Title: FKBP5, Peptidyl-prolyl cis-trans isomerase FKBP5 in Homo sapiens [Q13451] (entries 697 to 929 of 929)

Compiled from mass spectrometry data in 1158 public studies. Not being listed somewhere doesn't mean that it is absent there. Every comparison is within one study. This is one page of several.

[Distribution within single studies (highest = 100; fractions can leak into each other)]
  HCC2157 cells 100, MDA-MB-453 cells 73, SUM185PE cells 71, HCC1599 cells 61, down to BT-549 cells 33
  liver sinusoidal endothelial cells 100, Kupffer cells 76, hepatocytes 25, hepatic stellate cells 5
  embryoid bodies 100, induced pluripotent stem cells 81, foreskin fibroblasts 38
  embryonic stem cells 100, embryoid bodies 100, foreskin fibroblasts 54
  embryonic stem cells 100, embryoid bodies 57, foreskin fibroblasts 50
  ECRF24 cells 100, ACHN cells 50, Caki-1 cells 41, A-498 cells 27
  ME-1 cells 100, KG-1 cells 80, RS4;11 cells 73, SKM-1 cells 72, down to SIG-M5 cells 6
  SK-MEL-1 cells 100, SH-4 cells 89, A375 cells 44, G-361 cells 25, down to RPMI-7951 cells 2
  ALL-PO cells 100, KARPAS-45 cells 99, ALL-SIL cells 85, BE-13 cells 77, down to DND-41 cells 17
  KYSE-270 cells 100, COR-L24 cells 74, TT cells 38, SU.86.86 cells 35
  Jurkat cells 100, HEK293T cells 89, SK-N-AS cells 52, CAL-33 cells 32
  HCT116 cells 100, HEK293T cells 75, RPE1 cells 58, U2OS cells 48
  HepG2 cells 100, PLC/PRF/5 cells 80, Hep3B cells 53, HLF cells 50, down to HuH-6 cells 19
  K562 cells 100, NCI-H1975 cells 42, Jurkat cells 33, SK-MEL-147 cells 24, down to LPS141 cells 12
  Panc 10.05 cells 100, AsPC-1 cells 91, MIA PaCa-2 cells 56, PANC-1 cells 50, down to HPAC cells 29
  LNCaP cells 100, RKO cells 79, K562 cells 77, HepG2 cells 65, down to A549 cells 21
  HepG2 cells 100, PLC/PRF/5 cells 80, Hep3B cells 53, HLF cells 50, down to Huh-6 cells 19
  A2780 cells 100, KURAMOCHI cells 41, ES-2 cells 22, IGROV1 cells 18, down to OVSAHO cells 7
  fractions of neural stem cells: cytosol 100, whole 96, nucleus 32
  MCF10A cells 100, MDA-MB-231 cells 7, BT-549 cells 1
  fractions of HEK293T cells: whole 100, microsomes 77, REEP5-positive ER membrane vesicles 48

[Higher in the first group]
  human A549 lung adenocarcinoma cells | dexamethasone (1 µM, 48 h) vs untreated | 11× (n=4)
  human A549 lung carcinoma cells | PRDX6 knockdown vs control siRNA | 1.8× (n=3)
  ascending colon biopsies from pediatric patients | Crohn's disease affected area vs control | 2.6× (n=32)
  primary B cells isolated from human peripheral blood and cultured | EBV infection (4 days) vs uninfected | 1.3× (n=3)
  primary B cells isolated from human peripheral blood and cultured | EBV infection (7 days) vs uninfected | 1.4× (n=3)
  sorted CD14++CD16- classical blood monocytes of adults | ARDS vs healthy control | 2× (n=4)
  purified blood neutrophil granulocytes from humans | leukocyte adhesion deficiency vs healthy | 2.1× (n=3)
  human bone marrow-derived mesenchymal stromal cells expanded in culture | adipogenic differentiation (14 days) vs undifferentiated | 18× (n=5)
  brain organoids derived from human induced pluripotent stem cells | prototypic OROV BeAn infection vs mock | 1.6× (n=3)
  surgically resected breast tissue from patients with triple-negative breast cancer | triple-negative breast tumor vs matched adjacent non-tumor tissue | 1.7× (n=9)
  human BT474 breast cancer cells | 20 µM E2 vs untreated | 5.9× (n=4)
  adipocytes differentiated in culture from stromal vascular fraction cells of human subcutaneous adipose tissue | rosiglitazone vs solvent control | 7.2× (n=7)
  patient-derived GNS166 glioma stem cells cultured as adherent neural stem cell cultures | 5 µM FRB44 vs untreated | 2.4× (n=4)
  patient-derived GNS166 glioma stem cells cultured as adherent neural stem cell cultures | 5 µM FRB56 vs untreated | 2.1× (n=4)
  human H1975 lung adenocarcinoma cells grown after hormone deprivation | hydrocortisone (2.75 µM, 48 h) vs vehicle | 12× (n=3)
  human HCT116 colorectal cancer cells | BRG1 knockout after 8 months vs early time point | 1.5× (n=2)
  crude chromatin fraction of human HEK293 cells | heat shock vs control | 2.6× (n=3)
  crude chromatin fraction of human HEK293 cells | heat shock followed by recovery vs control | 2.1× (n=3)
  human HEK293 wild-type cells | hypoxia (1% O2, 1 week) vs normoxia (21% O2) | 1.5× (n=3)
  human HEK293T cells | 15 µM BI8626 (24 h) vs DMSO vehicle | 1.6× (n=4)
  human Hep3B hepatoma cells with endogenous PNPLA3 (HiBiT-tagged) | PNPLA3-I148M vs wild-type PNPLA3 | 1.3× (n=8)
  hepatic progenitor cells (day 9 of differentiation) derived from human embryonic stem cells | HNF4A DNA-binding domain deletion vs wild type, at day 9 | 2.2× (n=4)
  immature hepatocytes (day 16 of differentiation) derived from human embryonic stem cells | HNF4A DNA-binding domain deletion vs wild type, at day 16 | 1.6× (n=4)
  human HFF-1 foreskin fibroblasts | HCMV infection (72 h) vs mock, in wild-type cells | 1.8× (n=4)
  human HFF-1 foreskin fibroblasts | HCMV infection (72 h) vs mock, in ZAP knockout cells | 1.6× (n=4)
  human iPSC-derived NGN2-induced glutamatergic neurons | differentiation time point 10 vs time point 1 | 4.9× (n=2)
  H9 human embryonic stem cells differentiating into induced neurons by NGN2 induction | day 4 vs day 0 of neuronal differentiation | 1.5× (n=2)
  H9 human embryonic stem cells differentiating into induced neurons by NGN2 induction | day 6 vs day 0 of neuronal differentiation | 1.6× (n=2)
  H9 human embryonic stem cells differentiating into induced neurons by NGN2 induction | day 8 vs day 0 of neuronal differentiation | 1.5× (n=2)
  H9 human embryonic stem cells differentiating into induced neurons by NGN2 induction | day 10 vs day 0 of neuronal differentiation | 1.4× (n=2)
  H9 human embryonic stem cells differentiating into induced neurons by NGN2 induction | day 12 vs day 0 of neuronal differentiation | 1.3× (n=2)
  human induced pluripotent stem cells 201B7 vs human dermal fibroblasts HDF1388 in culture | iPSC 201B7 vs parental dermal fibroblasts | 7.8× (n=3)
  human induced pluripotent stem cells differentiated into keratinocytes in culture | passage 0 vs day 17 of differentiation | 2.2× (n=5)
  kidney organoids differentiated from human induced pluripotent stem cells | day 34 vs day 22 of differentiation | 1.8× (n=3)
  liver tissue from patients with hepatocellular carcinoma | hepatocellular carcinoma tumor vs adjacent non-tumor tissue | 1.5× (n=124)
  RIPA-soluble protein fraction of human liver tissue | severe alcohol-related hepatitis vs healthy liver | 1.8× (n=11)
  human LNCaP cells grown in charcoal-stripped serum medium | 10 nM R1881 vs ethanol vehicle | 12× (n=3)
  human MM1.S multiple myeloma cells | dexamethasone vs solvent control | 3.7× (n=4)
  human MM1.S multiple myeloma cells | dexamethasone plus spironolactone 10 µM vs solvent control | 3.3× (n=4)
  extracellular vesicles secreted by human MOLM-14 acute myeloid leukemia cells | 100 nM crenolanib vs DMSO control | 1.5× (n=3)
  extracellular vesicles secreted by human MOLM-14 acute myeloid leukemia cells | 10 nM crenolanib plus 50 nM HPI-1 vs DMSO control | 1.3× (n=3)
  in vitro polarized macrophages derived from blood monocytes of healthy donors | M1 polarization (LPS + IFN-gamma) vs M2 polarization (IL-4 + IL-13) | 1.9× (n=3)
  cytosol of neutrophils from human blood | neutrophils from G-CSF-treated donors vs healthy donors | 3.7× (n=3)
  cytosol of blood neutrophils from people | severe COVID-19 vs healthy | quantified only in severe COVID-19 (n=4)
  cytosol of blood neutrophils from people | critical COVID-19 vs healthy | quantified only in critical COVID-19 (n=4)
  human PaTu-8902 pancreatic cancer cells | 5 uM brequinar (24 h) vs DMSO | 1.3× (n=3)
  human PaTu-8902 pancreatic cancer cells | 500 nM brequinar (7 days) vs DMSO | 1.4× (n=3)
  human PaTu-8902 pancreatic cancer cells | 5 uM brequinar (7 days) vs DMSO | 2.1× (n=3)
  sonicate fluid from arthroplasty components removed at revision surgery from people | periprosthetic joint infection vs non-infectious arthroplasty failure | 3.3× (n=24)
  human SW620 colorectal adenocarcinoma cells vs human SW480 colorectal adenocarcinoma cells | SW620 vs SW480 cells | 1.9× (n=3)
  laser-microdissected grey matter of temporal cortex from human post-mortem brain | semantic dementia vs non-demented controls | 1.5× (n=22)
  post-mortem middle temporal lobe grey matter from human donors | early-onset Alzheimer's disease vs age-matched cognitively unimpaired younger controls | 1.6× (n=11)
  formalin-fixed paraffin-embedded testis biopsies from men with azoospermia | hypospermatogenesis vs obstructive azoospermia with normal spermatogenesis | 2.6× (n=9)
  formalin-fixed paraffin-embedded testis biopsies from men with azoospermia | Sertoli cell only syndrome vs obstructive azoospermia with normal spermatogenesis | 3.7× (n=9)
  human THP-1 monocytic cells | LPS (100 ng/ml, 24 h) vs untreated | 1.8× (n=3)
  culture supernatant of human THP-1 cells | TNF plus cycloheximide (24 h) vs before treatment | 1.7× (n=4)
  human thymus tissue | type B3 thymoma vs type A thymoma | 1.7× (n=5)
  human U251 glioblastoma cells under continuous temozolomide treatment | temozolomide for 3 days vs untreated | 1.5× (n=5)
  human U251 glioblastoma cells under continuous temozolomide treatment | temozolomide for 6 days vs untreated | 1.9× (n=5)
  human U251 glioblastoma cells under continuous temozolomide treatment | temozolomide for 10 days vs untreated | 1.6× (n=5)
  human VCaP prostate cancer cells after 2 days in hormone-deprived medium | 1 nM R1881 for 14 h vs DMSO | 4.2× (n=3)
  human VCaP prostate cancer cells after 2 days in hormone-deprived medium | 1 nM R1881 for 28 h vs DMSO | 6× (n=3)

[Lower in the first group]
  human 22Rv1 prostate cancer cells expressing CRISPRi | PTGES3 CRISPRi knockdown vs control sgRNA | 2.8× (n=3)
  human A549 lung adenocarcinoma cells | bleomycin (60 ug/mL, 72 h) vs DMSO control | 1.7× (n=5)
  human A549 lung carcinoma cells | 4 Gy ionizing radiation vs unirradiated, both PRDX6 knockdown | 1.5× (n=3)
  primary human alveolar type 2 epithelial cells cultured in decellularized human lung slices (newly synthesized proteins) | TGF-β1 (2 ng/ml, days 7-13) vs untreated, both at day 13 | 1.9× (n=4)
  FACS-purified hCD45+ hCD33+ leukemic blasts from acute myeloid leukemia | second-passage xenograft vs primary sample | 3.2× (n=5)
  human ASC/TERT1 adipose-derived mesenchymal stem cells carrying an empty vector | osteogenic induction for 14 days vs growth medium (day 0), mock control cells | 1.6× (n=3)
  human BT-549 breast cancer cells vs human MCF-10A breast epithelial cells | BT-549 triple-negative breast cancer cells vs non-tumorigenic MCF-10A cells | 170× (n=9)
  human cerebral organoids derived from stem cells | day 70 vs day 0 of differentiation | 1.3× (n=4)
  human cerebral organoids derived from stem cells | day 120 vs day 0 of differentiation | 1.6× (n=4)
  10-week cortical organoids differentiated from human induced pluripotent stem cells vs human induced pluripotent stem cells (UCLiOO017-A-1 line) | cortical organoids (IDMA medium) vs undifferentiated iPSCs | quantified only in iPSC (n=3)
  cultured human cells | STM METTL3 inhibitor vs DMSO | 1.4× (n=4)
  human neural stem cells differentiated in culture for 14 days vs human neural stem cells in culture | 14 days of differentiation (PBS) vs undifferentiated | 1.7× (n=3)
  embryoid bodies differentiated from human HS980 embryonic stem cells vs human HS980 embryonic stem cells | embryoid body differentiation vs undifferentiated stem cells | 1.7× (n=3)
  human hematopoietic stem cells cultured ex vivo | day 11 vs day 7 of culture | 1.9× (n=4)
  human induced pluripotent stem cells undergoing hepatogenic differentiation | day 20 of HC3X differentiation vs day 0 undifferentiated | 3× (n=4)
  human IMR-32 neuroblastoma cells stably transduced with shRNA lentivirus | PHLDA1 silencing vs control shRNA | 1.7× (n=5)
  NP-40-insoluble fraction of human IMR90 lung fibroblasts | replicative senescent vs proliferative | 1.7× (n=4)
  NP-40-insoluble fraction of human IMR90 lung fibroblasts | replicative senescent vs proliferative, both ATP-supplemented | 1.8× (n=4)
  NP-40-soluble fraction of human IMR90 lung fibroblasts | replicative senescent vs proliferative | 1.7× (n=4)
  NP-40-soluble fraction of human IMR90 lung fibroblasts | replicative senescent vs proliferative, both ATP-supplemented | 1.8× (n=4)
  total lysate of human IMR90 lung fibroblasts | replicative senescent vs proliferative | 1.8× (n=4)
  proliferative early-passage human IMR90 lung fibroblasts | Inflachromene (5 days) vs untreated | 1.9× (n=3)
  proliferative early-passage human IMR90 lung fibroblasts | DMAG-17 (3 days) vs untreated | 1.8× (n=3)
  human IMR90 lung fibroblasts | replicative senescence vs proliferative cells | 1.6× (n=4)
  human hiPSC-derived Ngn2-induced neurons vs human hiPSCs | Ngn2-induced neurons (18 days) vs hiPSCs | 2.4× (n=2)
  human iPSC-derived cardiomyocytes | day 60 vs day 5 of maturation, wild type | 2.8× (n=3)
  human iPSC-derived cardiomyocytes | day 60 vs day 5 of maturation, cTnC D65A mutant | 2× (n=3)
  human induced pluripotent stem cells differentiated into keratinocytes in culture | day 17 of differentiation vs day 0 | 2.4× (n=5)
  human KOLF2.1J iPSCs differentiated into neurons in culture | day 7 of neuronal differentiation vs undifferentiated iPSCs | 2.8× (n=5)
  human KOLF2.1J iPSCs differentiated into neurons in culture | day 10 of neuronal differentiation vs undifferentiated iPSCs | 3.3× (n=5)
  human KOLF2.1J iPSCs differentiated into neurons in culture | day 14 of neuronal differentiation vs undifferentiated iPSCs | 3× (n=5)
  human KOLF2.1J iPSCs differentiated into neurons in culture | day 21 of neuronal differentiation vs undifferentiated iPSCs | 3× (n=5)
  human KOLF2.1J iPSCs differentiated into neurons in culture | day 28 of neuronal differentiation vs undifferentiated iPSCs | 3.7× (n=5)
  human NGN3-inducible iPSC-derived neurons (NGN3m line) differentiated in culture | day 1 vs day 0 of doxycycline-induced NGN3 differentiation | 1.6× (n=3)
  human NGN3-inducible iPSC-derived neurons (NGN3m line) differentiated in culture | day 3 vs day 0 of doxycycline-induced NGN3 differentiation | 2.1× (n=3)
  human NGN3-inducible iPSC-derived neurons (NGN3m line) differentiated in culture | day 5 vs day 0 of doxycycline-induced NGN3 differentiation | 3.8× (n=3)
  human NGN3-inducible iPSC-derived neurons (NGN3m line) differentiated in culture | day 5 vs day 3 of doxycycline-induced NGN3 differentiation | 1.6× (n=3)
  human Ff-I01 iPSCs differentiated into hepatocyte-like cells in 2D culture | day 7 of differentiation vs day 0 iPSCs | 1.6× (n=3)
  human Ff-I01 iPSCs differentiated into hepatocyte-like cells in 2D culture | day 9 of differentiation vs day 0 iPSCs | 2× (n=3)
  human Ff-I01 iPSCs differentiated into hepatocyte-like cells in 2D culture | day 11 of differentiation vs day 0 iPSCs | 3.2× (n=3)
  human Ff-I01 iPSCs differentiated into hepatocyte-like cells in 2D culture | day 13 of differentiation vs day 0 iPSCs | 6.2× (n=3); this study has 2 more such comparisons
  human K029A melanoma cells | chronic BRAF-inhibitor resistant vs parental, both DMSO-treated | 1.6× (n=3)
  immortalized human KM155C25 skeletal muscle satellite cells | differentiation day 2 (48 h) vs proliferating myoblasts (day -1) | 1.3× (n=3)
  immortalized human KM155C25 skeletal muscle satellite cells | differentiation day 3 (72 h) vs proliferating myoblasts (day -1) | 1.8× (n=3)
  immortalized human KM155C25 skeletal muscle satellite cells | differentiation day 4 (96 h) vs proliferating myoblasts (day -1) | 2× (n=3)
  human LNCaP prostate cancer cells grown in 2D culture | bicalutamide-resistant vs parental | 3.1× (n=3)
  human LNCaP prostate cancer cells grown as 3D organoids in matrix | bicalutamide-resistant vs parental | 3.2× (n=4)
  human LNCaP prostate cancer cells grown as 3D organoids in matrix | apalutamide-resistant vs parental | 3.6× (n=4)
  human LUHMES cells differentiated towards neurons in culture | day 15 of differentiation vs day 0, wild type | 1.5× (n=3)
  human MCF10A cells | TGF-β1 (10 days) vs untreated | 2.2× (n=2)
  human MCF7 breast cancer cells | long-term estrogen-deprived (LTED) cells in their own estrogen-free medium vs parental cells in normal medium | 1.7× (n=3)
  human MDA-MB-231 breast cancer cells | palbociclib (7 days) vs DMSO, in serum-containing medium | 2.8× (n=2)
  human MDA-MB-231 breast cancer cells | palbociclib (7 days) vs DMSO, serum-free medium for the last 24 h | 2.4× (n=3)
  serum-free culture medium of human MDA-MB-231 breast cancer cells | palbociclib (7 days) vs DMSO | 1.8× (n=3)
  human MDA-MB-231 breast cancer cells vs human MCF-10A breast epithelial cells | MDA-MB-231 triple-negative breast cancer cells vs non-tumorigenic MCF-10A cells | 15× (n=9)
  WHO grade I meningioma tumour tissue from patients | formalin-fixed paraffin-embedded vs fresh frozen preservation | 2.5× (n=8)
  human MO3.13 oligodendroglial cell line | PMA (96 h) vs untreated | 1.7× (n=3)
  mitochondria isolated from COX4I1-knockout human MOLM-13 leukemia cells | wild-type COX4I1 cDNA vs empty vector | 1.7× (n=3)
  monocyte-derived myeloid cells from healthy human blood donors | CAF-induced MDSC vs immature dendritic cells | 1.8× (n=3)
  primary human myotubes differentiated in culture from skeletal muscle myoblasts in serum-free medium | IGF1 supplementation vs none, day 9 of differentiation | 3.5× (n=4)
  primary human myotubes differentiated in culture from skeletal muscle myoblasts in serum-free medium | IGF1 supplementation vs none, day 10 of differentiation | 2.1× (n=4)
  primary human myotubes differentiated in culture from skeletal muscle myoblasts in serum-free medium | day 10 vs day 1 of differentiation, with IGF1 | 3.9× (n=4)
  hSYN1::dTomato-positive cells FACS-sorted from telencephalic organoids grown from human H9 dual reporter stem cells | day 120 vs day 40 in hSYN1::dTomato+ neurons | 1.6× (n=3)
  human OCI-Ly18 diffuse large B cell lymphoma cells | DOT1L inhibitor plus EZH2 inhibitor vs DMSO | 1.6× (n=4)
  human PC3 prostate cancer cells vs human RWPE-1 benign prostate epithelial cells | PC3 prostate cancer cells vs benign RWPE-1 cells, both in MEM | 8.7× (n=3)
  orthotopic tumours from human LNCaP prostate cancer cells grown in the prostate of male nude mice | castration-resistant LNCaP-AI vs hormone-naive LNCaP tumours | 2.6× (n=3)
  human ReNcell neural stem cells differentiated into neurons | day 8 vs day 0 of neuronal induction, 2D culture | 1.7× (n=2)
  human ReNcell neural stem cells differentiated into neurons | day 18 vs day 0 of neuronal induction, 2D culture | 2.2× (n=2)
  human ReNcell neural stem cells differentiated into neurons | day 8 vs day 0 of neuronal induction, 3D culture | 1.3× (n=2)
  human ReNcell neural stem cells differentiated into neurons | day 18 vs day 0 of neuronal induction, 3D culture | 1.4× (n=2)
  right ventricular myocardium of human hearts | HFrEF without right ventricular dysfunction vs non-failing donor hearts | 1.7× (n=10)
  right ventricular myocardium of human hearts | HFrEF with right ventricular dysfunction vs non-failing donor hearts | 1.7× (n=10)
  human RPE1 cells arrested in G1 with palbociclib | palbociclib 6 days vs 2 days | 1.4× (n=3)
  human RPE1 cells arrested in G1 with palbociclib | palbociclib alone (enlarged) vs palbociclib plus Torin1 for 6 days | 1.4× (n=3)
  in vitro differentiated human SGBS adipocytes | 10 µM TBBPA vs DMSO (4 days) | 1.7× (n=4)
  in vitro differentiated human SGBS adipocytes | 10 µM TBBPS vs DMSO (4 days) | 1.6× (n=4)
  in vitro differentiated human SGBS adipocytes | 10 µM TCBPA vs DMSO (4 days) | 2.1× (n=4)
  in vitro differentiated human SGBS adipocytes | rosiglitazone vs DMSO (8 days) | 1.7× (n=3); this study has 4 more such comparisons
  human SH-SY5Y neuroblastoma cells | retinoic acid in 10% FBS for 6 days vs undifferentiated | 1.8× (n=3)
  intact dorsal forebrain-enriched telencephalic organoids grown from human H9 embryonic stem cells | day 60 vs day 40 | 1.3× (n=3)
  culture supernatant of human THP-1 cells | TNF plus cycloheximide (4 h) vs before treatment | 2.3× (n=4)
  PMA-differentiated human THP-1 macrophages vs human THP-1 cells | PMA-differentiated M0 macrophages vs undifferentiated THP-1 monocytes | 2.5× (n=3)
  human WI-38 fibroblast cells | aging vs control | 3.7×

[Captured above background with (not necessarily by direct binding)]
  streptavidin BioID pull-downs from human HEK293 T-REx Flp-In cells | METTL3-BirA* (C-terminal) pull-down vs BirA* alone | 9.9× (n=4)
  anti-FLAG pull-downs from human HEK Flp-In T-REx 293 cells | C-terminally FLAG-HA-tagged FAM98A pull-down vs parental cells without construct | 5.1× (n=3)
  Strep-tag pull-downs from human HEK293 cells | One-STrEP-LGP2 pull-down vs One-STrEP-Cherry pull-down | quantified only in LGP2 bait (n=3)
  Strep affinity pull-downs from human HEK293T cells | TwinStrep-AMPK alpha1 pull-down vs vector control pull-down | 6.1× (n=3)
  Strep-tag pull-downs from human HEK293T cell lysate with recombinant H1.2 bait vs Strep-tag pull-downs from human HEK293T cell lysate with no bait protein | H1.2 pull-down vs beads only | quantified only in H1.2 wild-type (n=3)
  Af1521 macrodomain pull-downs from human HEK293T cells expressing YFP-PARP14 vs empty control-bead pull-downs from human HEK293T cells expressing YFP-PARP14 | Af1521 beads vs empty beads, with wild-type PARP14 expressed | 3.8× (n=5, technical repeats)
  Af1521 macrodomain pull-downs from human HEK293T cells expressing YFP-PARP14 vs empty control-bead pull-downs from human HEK293T cells expressing YFP-PARP14 | Af1521 beads vs empty beads, with macrodomain 1 mutant PARP14 expressed | 3.7× (n=5, technical repeats)
  anti-FLAG pull-downs from human HEK293T cells | FLAG-USP19 pull-down vs FLAG-MXRA8 pull-down | 3.1× (n=4)
  anti-ERα RIME pull-downs from human HepG2 cells stably expressing wild-type ERα vs IgG control RIME pull-downs from human HepG2 cells stably expressing ERα | ERα pull-down vs IgG control, wild-type ERα vehicle | quantified only in WT vehicle (n=2)
  streptavidin pull-downs of biotinylated proteins from human HMC-1.2 mast cell leukemia cells expressing IRE1β-TurboID vs streptavidin pull-downs of biotinylated proteins from human HMC-1.2 mast cell leukemia cells expressing V5-TurboID | IRE1β-TurboID vs V5-TurboID control, both with DMSO | quantified only in IRE1b DMSO (n=3)
  streptavidin pull-downs of biotinylated proteins from human HMC-1.2 mast cell leukemia cells expressing IRE1β-TurboID vs streptavidin pull-downs of biotinylated proteins from human HMC-1.2 mast cell leukemia cells expressing V5-TurboID | IRE1β-TurboID vs V5-TurboID control, both with tunicamycin | quantified only in IRE1b TM (n=3)
  anti-HA pull-downs from human HT29 colorectal cancer cells with doxycycline-induced transgene | POU5F1B-HA pull-down vs GFP control | 4.2× (n=3)
  RNA-binding protein pull-downs from human Jurkat T cells co-incubated with EVs from RBE cells | EV RNA-tagged pull-down vs control, 3 h co-incubation | 3.9× (n=3)
  RIME pull-downs from human LNCaP prostate cancer cells | ARNTL pull-down vs IgG, cells in FBS | 2× (n=4)
  RIME pull-downs from human LNCaP prostate cancer cells | ARNTL pull-down vs IgG, cells treated with enzalutamide for 48 h | 2.2× (n=4)
  anti-HA pull-downs from human MCF-10A cells | HA-PEAK3 pull-down vs empty vector pull-down, both with EGF for 5 min | quantified only in PEAK3 EGF (n=3)
  anti-HA immunoprecipitates from thymidine-synchronized S-phase human MV4-11 cells | HA-AURORA A pull-down vs empty vector control | quantified only in AURKA bait (n=2)
  anti-HA immunoprecipitates from thymidine-synchronized S-phase human MV4-11 cells | HA-AURORA A pull-down vs empty vector control, both with RNase treatment | quantified only in AURKA bait +RNase (n=2)
  anti-GFP pull-downs from human hTERT-RPE1 WDR34-knockout cells stably expressing GFP-tagged proteins | GFP-WDR34 full-length pull-down vs GFP alone | 2.7× (n=2)
  GFP-trap pull-downs from human RPE1 WDR34-knockout cells stably expressing GFP-tagged proteins, after DSP cross-linking | GFP-WDR34 wild type pull-down vs GFP alone | 2.9× (n=3)
  GFP-Trap pull-downs from human RPE1 WDR34 knockout cells stably expressing GFP-tagged proteins | GFP-WDR34 wild type pull-down vs GFP alone | 2.2× (n=2)
  RIME chromatin pull-downs from human VCaP cells | SUMO2/3 pull-down vs IgG control pull-down, vehicle-treated | 21× (n=3)

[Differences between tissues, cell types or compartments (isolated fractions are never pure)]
  Homo sapiens | blood outgrowth endothelial cells vs umbilical vein endothelial cells, both untreated | 1.7× lower (n=3)
  Homo sapiens | CD8+ T cells vs B cells | 3.3× higher (n=4)
  Homo sapiens cultured cells | nucleus vs cytoplasm in mock-infected cells | 4.9× lower (n=4)
  Homo sapiens | cultured fibroblasts vs cultured keratinocytes | 3.3× lower (n=5)
  Homo sapiens | embryonic stem cells vs foreskin fibroblasts | quantified only in hESCs (n=3)
  laser-capture microdissected formalin-fixed lung tissue from humans | epithelium overlying fibroblastic foci vs IPF alveoli | 2.8× higher (n=11)
  laser-capture microdissected formalin-fixed lung tissue from humans | fibroblastic foci vs IPF alveoli | 4.7× higher (n=12)
  Homo sapiens | fibroblasts vs iPSCs | 2.1× lower (n=3)
  Homo sapiens | foreskin fibroblasts vs H9 embryonic stem cells | 1.8× lower (n=3)
  Homo sapiens | foreskin fibroblasts vs HS980 embryonic stem cells | 2× lower (n=3)
  Homo sapiens | immortalized HCMEC/D3 cells vs primary HBMVEC | 3.2× higher (n=3)
  Homo sapiens HEK293F cells | nuclear fraction vs cytoplasmic fraction | 1.7× lower (n=4)
  human HEK293T cells expressing cleavable epitope-tagged REEP5 | microsomes vs cell lysate | 1.3× lower (n=3)
  human HEK293T cells expressing cleavable epitope-tagged SEC61b | microsomes vs cell lysate | 1.5× lower (n=3)
  Homo sapiens | hepatic stellate cells vs hepatocytes | 4.7× lower (n=3)
  Homo sapiens | HepG2 cells vs PH5CH hepatocytes | 2.2× higher (n=3)
  Homo sapiens | HUVECs vs iPSCs | 2.4× higher (n=3)
  Homo sapiens | KURAMOCHI vs OVSAHO cells | 6.1× higher (n=6)
  Homo sapiens | KURAMOCHI vs NIHOVCAR3 cells | 2.5× higher (n=6)
  Homo sapiens | KURAMOCHI vs CAOV3 cells | 2.9× higher (n=6)
  Homo sapiens | liver sinusoidal endothelial cells vs hepatocytes | 3.8× higher (n=3)
  Homo sapiens | MCF-7 vs HEK293 cells | 1.8× lower (n=3)
  extracellular vesicles from human MDA-MB-231 breast cancer cells | MoVes vs small EVs | 1.6× lower (n=3)
  human neural stem cells | nucleus vs whole cell input | 2.6× lower (n=4)
  human neural stem cells | nucleus vs cytosol | 3× lower (n=4)
  Homo sapiens | ductal organoids vs exocrine tissue | 3.2× lower (n=2)
  Homo sapiens | stroma vs tumor epithelium | 1.8× higher (n=15)
  Homo sapiens | PC3 vs 22RV1 cells, both vehicle controls in full medium | 5.2× lower (n=2)
  Homo sapiens | regulatory T cells vs conventional CD4+ T cells | 1.6× lower (n=3)
  Homo sapiens | visceral vs subcutaneous adipose tissue | 1.6× lower (n=32)

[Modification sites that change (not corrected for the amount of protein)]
  K385 ubiquitination (GlyGly-lysine) (Q13451): human meningeal cells derived from primary cells, cultured in vitro | TRAF7 knockdown vs GFP shRNA control | 2.4× lower (n=3)
  K441 acetylation (Q13451): human JJN3 multiple myeloma cells | KANSL2 knockout vs wild type | 1.3× lower (n=4)
  K58 acetylation (Q13451): human HAP1 cells | MS-275 (3 µM, 24 h) vs untreated | 1.3× higher (n=3)
  S13 phosphorylation (Q13451): human H1944 lung adenocarcinoma cells grown after hormone deprivation | hydrocortisone (2.75 µM, 48 h) vs vehicle | 7× higher (n=3)
  S13 phosphorylation (Q13451): human MIA PaCa-2 pancreatic cancer cells | MRTX1257 (24 h) vs DMSO | 1.3× higher (n=4)
  S13 phosphorylation (Q13451): human ML-1 cells | 10% serum (10 min) vs untreated | 11× lower (n=4)
  S13 phosphorylation (Q13451): human OVCAR5 ovarian cancer cells | cisplatin for 24 h vs untreated, V5 control cells | 2.4× higher (n=4)
  S13 phosphorylation (Q13451): human OVCAR5 ovarian cancer cells | cisplatin for 24 h vs untreated, V5-CT45 cells | 3.3× higher (n=4)
  S13 phosphorylation (Q13451): human RPE-1 retinal pigment epithelial cells | kinase-dead DYRK1A(K188R)-SFB vs wild-type DYRK1A-SFB overexpression | 2.2× higher (n=4)
  S13 phosphorylation (Q13451): differentiated human SGBS adipocytes at day 12 vs human SGBS preadipocytes | differentiated adipocytes (solvent) vs preadipocytes | quantified only in solvent (n=4)
  S13 phosphorylation (Q13451): human pluripotent stem cells differentiating into cerebral organoids | 4 days vs 0 min of differentiation | 1.5× higher (n=4)
  S445 phosphorylation (Q13451): human 59M ovarian cancer cells | CT45 siRNA vs control siRNA, carboplatin | 1.5× lower (n=4)
  S445 phosphorylation (Q13451): mononuclear cells from acute myeloid leukemia patient blood, snap-frozen | overnight delay vs direct processing, both snap-frozen | 32× higher (n=2)
  S445 phosphorylation (Q13451): human MIA PaCa-2 pancreatic cancer cells | MRTX1257 (24 h) vs DMSO | 2× higher (n=4)
  S445 phosphorylation (Q13451): human PANC-1 pancreatic carcinoma cells | vvDD-IL2 vaccinia virus infection vs mock | 2.1× higher (n=4)